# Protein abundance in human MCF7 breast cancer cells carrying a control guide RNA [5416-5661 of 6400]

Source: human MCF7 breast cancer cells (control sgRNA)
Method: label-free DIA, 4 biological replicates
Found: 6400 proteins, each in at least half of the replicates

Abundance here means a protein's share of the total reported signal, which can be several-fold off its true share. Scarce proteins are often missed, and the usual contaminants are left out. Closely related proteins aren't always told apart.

ELL – RNA polymerase II elongation factor ELL [7 ppm]
NF2 – Merlin [7 ppm]
EZH2 – Histone-lysine N-methyltransferase EZH2 [7 ppm]
FMO5 – Flavin-containing monooxygenase 5 [7 ppm]
KCNAB2 – Voltage-gated potassium channel subunit beta-2 [6.9 ppm]
DCP1A – mRNA-decapping enzyme 1A [6.9 ppm]
FGD3 – FYVE, RhoGEF and PH domain-containing protein 3 [6.9 ppm]
ACP6 – Lysophosphatidic acid phosphatase type 6 [6.9 ppm]
CTU1 – Cytoplasmic tRNA 2-thiolation protein 1 [6.9 ppm]
ADGRG1 – Adhesion G-protein coupled receptor G1 [6.9 ppm]
CNRIP1 – CB1 cannabinoid receptor-interacting protein 1 [6.9 ppm]
C11orf54 – Ester hydrolase C11orf54 [6.9 ppm]
TMEM51 – Transmembrane protein 51 [6.9 ppm]
ACTMAP – Actin maturation protease [6.9 ppm]
TRUB2 – Pseudouridylate synthase TRUB2, mitochondrial [6.9 ppm]
STK25 – Serine/threonine-protein kinase 25 [6.9 ppm]
VPS13B – Intermembrane lipid transfer protein VPS13B [6.9 ppm]
ABL1 – Tyrosine-protein kinase ABL1 [6.9 ppm]
HMGN5 – High mobility group nucleosome-binding domain-containing protein 5 [6.9 ppm]
RMC1 – Regulator of MON1-CCZ1 complex [6.9 ppm]
VPS41 – Vacuolar protein sorting-associated protein 41 homolog [6.9 ppm]
AP5S1 – AP-5 complex subunit sigma-1 [6.8 ppm]
SPAG1 – Sperm-associated antigen 1 [6.8 ppm]
COL10A1 – Collagen alpha-1(X) chain [6.8 ppm]
ZCCHC9 – Zinc finger CCHC domain-containing protein 9 [6.8 ppm]
ENGASE – Cytosolic endo-beta-N-acetylglucosaminidase [6.8 ppm]
KIDINS220 – Kinase D-interacting substrate of 220 kDa [6.8 ppm]
ST3GAL4 – CMP-N-acetylneuraminate-beta-galactosamide-alpha-2,3-sialyltransferase 4 [6.8 ppm]
TPP1 – Tripeptidyl-peptidase 1 [6.8 ppm]
MT2A/MT1G/MT1X – Metallothionein-2 [6.8 ppm]
MMADHC – Cobalamin trafficking protein CblD [6.8 ppm]
YAF2/RYBP – YY1-associated factor 2 [6.8 ppm]
TMEM59 – Transmembrane protein 59 [6.8 ppm]
PISD – Phosphatidylserine decarboxylase proenzyme, mitochondrial [6.8 ppm]
RAB3IP – Rab-3A-interacting protein [6.8 ppm]
FZD6 – Frizzled-6 [6.8 ppm]
CRBN – Protein cereblon [6.8 ppm]
SLC20A2 – Sodium-dependent phosphate transporter 2 [6.8 ppm]
KBTBD7 – Kelch repeat and BTB domain-containing protein 7 [6.8 ppm]
NOTCH3 – Neurogenic locus notch homolog protein 3 [6.8 ppm]
BLTP2 – Bridge-like lipid transfer protein family member 2 [6.8 ppm]
RAPGEF6 – Rap guanine nucleotide exchange factor 6 [6.8 ppm]
TSEN2 – tRNA-splicing endonuclease subunit Sen2 [6.7 ppm]
SIAE – Sialate O-acetylesterase [6.7 ppm]
ACBD7 – Acyl-CoA-binding domain-containing protein 7 [6.7 ppm]
C1orf50 – Uncharacterized protein C1orf50 [6.7 ppm]
APOBEC3A/APOBEC3B – DNA dC->dU-editing enzyme APOBEC-3A [6.7 ppm]
GALNT10 – Polypeptide N-acetylgalactosaminyltransferase 10 [6.7 ppm]
CORO2A – Coronin-2A [6.7 ppm]
DDX59 – Probable ATP-dependent RNA helicase DDX59 [6.7 ppm]
BCL2L12 – Bcl-2-like protein 12 [6.7 ppm]
IFT20 – Intraflagellar transport protein 20 homolog [6.7 ppm]
TIPIN – TIMELESS-interacting protein [6.7 ppm]
TRIM41 – E3 ubiquitin-protein ligase TRIM41 [6.7 ppm]
TNFRSF10B – Tumor necrosis factor receptor superfamily member 10B [6.7 ppm]
INO80C – INO80 complex subunit C [6.7 ppm]
RAD18 – E3 ubiquitin-protein ligase RAD18 [6.7 ppm]
ATG2A – Autophagy-related protein 2 homolog A [6.7 ppm]
DEPTOR – DEP domain-containing mTOR-interacting protein [6.7 ppm]
WIPI1 – WD repeat domain phosphoinositide-interacting protein 1 [6.6 ppm]
TUBGCP5 – Gamma-tubulin complex component 5 [6.6 ppm]
RAD54B – DNA repair and recombination protein RAD54B [6.6 ppm]
ARMCX6 – Protein ARMCX6 [6.6 ppm]
AGAP1 – Arf-GAP with GTPase, ANK repeat and PH domain-containing protein 1 [6.6 ppm]
MFSD1 – Lysosomal dipeptide transporter MFSD1 [6.6 ppm]
BEND3 – BEN domain-containing protein 3 [6.6 ppm]
TAP2 – Antigen peptide transporter 2 [6.6 ppm]
NHEJ1 – Non-homologous end-joining factor 1 [6.6 ppm]
DCUN1D3 – DCN1-like protein 3 [6.6 ppm]
CIAO3 – Cytosolic iron-sulfur assembly component 3 [6.6 ppm]
DGKZ – Diacylglycerol kinase zeta [6.6 ppm]
MALSU1 – Mitochondrial assembly of ribosomal large subunit protein 1 [6.6 ppm]
TBC1D2 – TBC1 domain family member 2A [6.6 ppm]
CASP2 – Caspase-2 [6.5 ppm]
KTI12 – Protein KTI12 homolog [6.5 ppm]
SCRN3 – Secernin-3 [6.5 ppm]
NCAPG2 – Condensin-2 complex subunit G2 [6.5 ppm]
ESPL1 – Separin [6.5 ppm]
EMSY – BRCA2-interacting transcriptional repressor EMSY [6.5 ppm]
ZBTB40 – Zinc finger and BTB domain-containing protein 40 [6.5 ppm]
PRR15 – Proline-rich protein 15 [6.5 ppm, found in 3 of 4]
CDCA2 – Cell division cycle-associated protein 2 [6.5 ppm]
SPG7 – Mitochondrial inner membrane m-AAA protease component paraplegin [6.5 ppm]
STK16 – Serine/threonine-protein kinase 16 [6.5 ppm]
TTC39C – Tetratricopeptide repeat protein 39C [6.5 ppm]
DCP1B – mRNA-decapping enzyme 1B [6.5 ppm]
TRMT2B – tRNA (uracil-5-)-methyltransferase homolog B [6.5 ppm]
STEEP1 – STING ER exit protein [6.5 ppm]
PTPN20 – Tyrosine-protein phosphatase non-receptor type 20 [6.5 ppm, found in 2 of 4]
SOCS2 – Suppressor of cytokine signaling 2 [6.5 ppm]
KCTD21 – BTB/POZ domain-containing protein KCTD21 [6.5 ppm]
DROSHA – Ribonuclease 3 [6.5 ppm]
CEP97 – Centrosomal protein of 97 kDa [6.4 ppm]
ARHGAP21 – Rho GTPase-activating protein 21 [6.4 ppm]
NHLRC3 – NHL repeat-containing protein 3 [6.4 ppm]
FREM2 – FRAS1-related extracellular matrix protein 2 [6.4 ppm]
ELF2 – ETS-related transcription factor Elf-2 [6.4 ppm]
SYT7 – Synaptotagmin-7 [6.4 ppm]
ISG20 – Interferon-stimulated gene 20 kDa protein [6.4 ppm]
YJU2 – Splicing factor YJU2 [6.4 ppm]
VAMP2 – Vesicle-associated membrane protein 2 [6.4 ppm]
MPDZ – Multiple PDZ domain protein [6.4 ppm]
CSNK1G3 – Casein kinase I isoform gamma-3 [6.4 ppm]
ALG3 – Dol-P-Man:Man(5)GlcNAc(2)-PP-Dol alpha-1,3-mannosyltransferase [6.4 ppm]
SCLY – Selenocysteine lyase [6.4 ppm]
LRATD1 – Protein LRATD1 [6.4 ppm]
SDK2 – Protein sidekick-2 [6.3 ppm]
MTG2 – Mitochondrial ribosome-associated GTPase 2 [6.3 ppm]
SIX5 – Homeobox protein SIX5 [6.3 ppm]
DPH5 – Diphthine methyl ester synthase [6.3 ppm]
ZCRB1 – Zinc finger CCHC-type and RNA-binding motif-containing protein 1 [6.3 ppm]
ZNF629 – Zinc finger protein 629 [6.3 ppm]
ZWILCH – Protein zwilch homolog [6.3 ppm]
FCHSD1 – F-BAR and double SH3 domains protein 1 [6.3 ppm]
RET – Proto-oncogene tyrosine-protein kinase receptor Ret [6.3 ppm]
EAF1 – ELL-associated factor 1 [6.2 ppm]
PKMYT1 – Membrane-associated tyrosine- and threonine-specific cdc2-inhibitory kinase [6.2 ppm]
ZBTB4 – Zinc finger and BTB domain-containing protein 4 [6.2 ppm]
PMM1 – Phosphomannomutase 1 [6.2 ppm]
CYB561D2 – Transmembrane reductase CYB561D2 [6.2 ppm]
ZDHHC12 – Palmitoyltransferase ZDHHC12 [6.2 ppm]
RUSC1 – AP-4 complex accessory subunit RUSC1 [6.2 ppm]
THAP4 – Peroxynitrite isomerase THAP4 [6.2 ppm]
BTD – Biotinidase [6.2 ppm]
PABIR2 – PABIR family member 2 [6.2 ppm]
WDR91 – WD repeat-containing protein 91 [6.2 ppm]
CREBZF – CREB/ATF bZIP transcription factor [6.2 ppm]
METTL5 – rRNA N(6)-adenosine-methyltransferase METTL5 [6.2 ppm]
MTRES1 – Mitochondrial transcription rescue factor 1 [6.2 ppm]
CHKA – Choline kinase alpha [6.2 ppm]
NFXL1 – NF-X1-type zinc finger protein NFXL1 [6.2 ppm]
AIDA – Axin interactor, dorsalization-associated protein [6.1 ppm]
MAN2B2 – Epididymis-specific alpha-mannosidase [6.1 ppm]
TUBGCP6 – Gamma-tubulin complex component 6 [6.1 ppm]
RELCH – RAB11-binding protein RELCH [6.1 ppm]
OGFRL1 – Opioid growth factor receptor-like protein 1 [6.1 ppm]
ZNF148 – Zinc finger protein 148 [6.1 ppm]
MRS2 – Magnesium transporter MRS2 homolog, mitochondrial [6.1 ppm]
ANAPC16 – Anaphase-promoting complex subunit 16 [6.1 ppm]
C2orf69 – Mitochondrial protein C2orf69 [6.1 ppm]
METTL15 – 12S rRNA N(4)-cytidine methyltransferase METTL15 [6.1 ppm]
RNF169 – E3 ubiquitin-protein ligase RNF169 [6.1 ppm]
SLC39A14 – Metal cation symporter ZIP14 [6.1 ppm]
ELOVL5 – Very long chain fatty acid elongase 5 [6.1 ppm]
KLHL7 – Kelch-like protein 7 [6.1 ppm]
FOXP4 – Forkhead box protein P4 [6.1 ppm]
NEURL4 – Neuralized-like protein 4 [6.1 ppm]
MGAT5 – Alpha-1,6-mannosylglycoprotein 6-beta-N-acetylglucosaminyltransferase A [6.1 ppm]
KRTCAP3 – Keratinocyte-associated protein 3 [6.1 ppm]
LGALSL – Galectin-related protein [6.1 ppm]
HEATR5A – HEAT repeat-containing protein 5A [6.1 ppm]
RBIS – Ribosomal biogenesis factor [6 ppm]
TECPR2 – Tectonin beta-propeller repeat-containing protein 2 [6 ppm]
PRRT3 – Proline-rich transmembrane protein 3 [6 ppm]
ANKRD40 – Ankyrin repeat domain-containing protein 40 [6 ppm]
PRKCA – Protein kinase C alpha type [6 ppm]
TDRD7 – Tudor domain-containing protein 7 [6 ppm]
NANP – N-acylneuraminate-9-phosphatase [6 ppm]
PRR14 – Proline-rich protein 14 [6 ppm]
UXS1 – UDP-glucuronic acid decarboxylase 1 [6 ppm]
SIRT7 – NAD-dependent protein deacetylase sirtuin-7 [6 ppm, found in 3 of 4]
TMEM222 – Transmembrane protein 222 [6 ppm]
IFNGR1 – Interferon gamma receptor 1 [6 ppm]
PLCB4 – 1-phosphatidylinositol 4,5-bisphosphate phosphodiesterase beta-4 [6 ppm]
ATP8B1 – Phospholipid-transporting ATPase IC [6 ppm]
GIGYF1 – GRB10-interacting GYF protein 1 [6 ppm]
DNAJB9 – DnaJ homolog subfamily B member 9 [6 ppm]
SIRT3 – NAD-dependent protein deacetylase sirtuin-3, mitochondrial [6 ppm]
ELMO2 – Engulfment and cell motility protein 2 [6 ppm]
SCML2 – Sex comb on midleg-like protein 2 [6 ppm]
LIMD1 – LIM domain-containing protein 1 [6 ppm]
RTN2 – Reticulon-2 [5.9 ppm]
KCTD9 – BTB/POZ domain-containing protein KCTD9 [5.9 ppm]
PRXL2B – Prostamide/prostaglandin F synthase [5.9 ppm]
ALKBH2 – DNA oxidative demethylase ALKBH2 [5.9 ppm]
LYRM4 – LYR motif-containing protein 4 [5.9 ppm]
NMT2 – Glycylpeptide N-tetradecanoyltransferase 2 [5.9 ppm]
PCMTD1 – Protein-L-isoaspartate O-methyltransferase domain-containing protein 1 [5.9 ppm]
PGR – Progesterone receptor [5.9 ppm]
TAB2 – TGF-beta-activated kinase 1 and MAP3K7-binding protein 2 [5.9 ppm]
ABCA2 – ATP-binding cassette sub-family A member 2 [5.9 ppm]
ABLIM1 – Actin-binding LIM protein 1 [5.9 ppm]
FEM1B – Protein fem-1 homolog B [5.9 ppm]
RALGAPA2 – Ral GTPase-activating protein subunit alpha-2 [5.8 ppm]
GMPR – GMP reductase 1 [5.8 ppm]
ZNF365 – Protein ZNF365 [5.8 ppm]
ESS2 – Splicing factor ESS-2 homolog [5.8 ppm]
NME4 – Nucleoside diphosphate kinase, mitochondrial [5.8 ppm]
CLN3 – Battenin [5.8 ppm]
CCDC71L – Coiled-coil domain-containing protein 71L [5.8 ppm]
SLC41A3 – Solute carrier family 41 member 3 [5.8 ppm]
PRX – Periaxin [5.8 ppm]
RAB40B/RAB40C – Ras-related protein Rab-40B [5.8 ppm]
GFM2 – Ribosome-releasing factor 2, mitochondrial [5.8 ppm]
BPIFB1 – BPI fold-containing family B member 1 [5.8 ppm]
PGM1 – Phosphoglucomutase-1 [5.8 ppm]
RICTOR – Rapamycin-insensitive companion of mTOR [5.8 ppm]
RANBP6 – Ran-binding protein 6 [5.8 ppm]
SH3BP5 – SH3 domain-binding protein 5 [5.8 ppm]
ZBTB2 – Zinc finger and BTB domain-containing protein 2 [5.8 ppm]
DNAJC14 – DnaJ homolog subfamily C member 14 [5.8 ppm]
OBSL1 – Obscurin-like protein 1 [5.7 ppm]
SLC16A7 – Monocarboxylate transporter 2 [5.7 ppm]
CMTM4 – CKLF-like MARVEL transmembrane domain-containing protein 4 [5.7 ppm]
BMPR2 – Bone morphogenetic protein receptor type-2 [5.7 ppm]
SLC25A17 – Peroxisomal membrane protein PMP34 [5.7 ppm]
NECAB1 – N-terminal EF-hand calcium-binding protein 1 [5.7 ppm]
ZFP82/ZNF461/ZFP14/… – Zinc finger protein 82 homolog [5.7 ppm]
NUDT6 – Nucleoside diphosphate-linked moiety X motif 6 [5.7 ppm]
KANSL3 – KAT8 regulatory NSL complex subunit 3 [5.7 ppm]
SPAG5 – Sperm-associated antigen 5 [5.7 ppm]
MFSD6 – Major facilitator superfamily domain-containing protein 6 [5.7 ppm]
TNK2 – Activated CDC42 kinase 1 [5.7 ppm]
SOWAHC – Ankyrin repeat domain-containing protein SOWAHC [5.7 ppm]
USF1 – Upstream stimulatory factor 1 [5.6 ppm]
MAML1 – Mastermind-like protein 1 [5.6 ppm]
DOCK5 – Dedicator of cytokinesis protein 5 [5.6 ppm]
GPR108 – Protein GPR108 [5.6 ppm]
ADGRB1 – Adhesion G protein-coupled receptor B1 [5.6 ppm]
SCAP – Sterol regulatory element-binding protein cleavage-activating protein [5.6 ppm]
PRKAB2 – 5'-AMP-activated protein kinase subunit beta-2 [5.6 ppm]
SSBP4 – Single-stranded DNA-binding protein 4 [5.6 ppm]
DCUN1D5 – DCN1-like protein 5 [5.6 ppm]
PTPN3 – Tyrosine-protein phosphatase non-receptor type 3 [5.6 ppm]
SLC29A2 – Equilibrative nucleoside transporter 2 [5.6 ppm]
LRIF1 – Ligand-dependent nuclear receptor-interacting factor 1 [5.6 ppm]
CNK3/IPCEF1 – CNK3/IPCEF1 fusion protein [5.6 ppm, found in 2 of 4]
TADA2B – Transcriptional adapter 2-beta [5.6 ppm]
SPINDOC – Spindlin interactor and repressor of chromatin-binding protein [5.5 ppm]
EPHB3 – Ephrin type-B receptor 3 [5.5 ppm]
ERCC6 – DNA excision repair protein ERCC-6 [5.5 ppm]
COBL – Protein cordon-bleu [5.5 ppm]
POLR3B – DNA-directed RNA polymerase III subunit RPC2 [5.5 ppm]
GRIP1 – Glutamate receptor-interacting protein 1 [5.5 ppm]
CDK6 – Cyclin-dependent kinase 6 [5.5 ppm]
LAMA3 – Laminin subunit alpha-3 [5.5 ppm]
CHRAC1 – Chromatin accessibility complex protein 1 [5.5 ppm]
ANKRD27 – Ankyrin repeat domain-containing protein 27 [5.5 ppm]
ADAM15 – Disintegrin and metalloproteinase domain-containing protein 15 [5.5 ppm]
TMEM50A – Transmembrane protein 50A [5.5 ppm]
TRIM21 – E3 ubiquitin-protein ligase TRIM21 [5.5 ppm]
KRAS – GTPase KRas [5.5 ppm]
ZER1 – Protein zer-1 homolog [5.5 ppm]
PWWP2A – PWWP domain-containing protein 2A [5.5 ppm]
RPAP1 – RNA polymerase II-associated protein 1 [5.5 ppm]
ARIH2 – E3 ubiquitin-protein ligase ARIH2 [5.5 ppm]